## PF3D7_1458900, Golgi apparatus membrane protein TVP23 homolog in Plasmodium falciparum

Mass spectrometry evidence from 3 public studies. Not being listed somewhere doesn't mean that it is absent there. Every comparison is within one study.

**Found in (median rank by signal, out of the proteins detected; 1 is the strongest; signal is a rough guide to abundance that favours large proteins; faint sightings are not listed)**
gametocytes — no. 1800 of 4300 (1 study)
cultured cells — no. 2400 of 3900 (2 studies, 2300 to 2400)
asexual blood stage (Plasmodium falciparum with Homo sapiens) — no. 3200 of 5900 (1 study)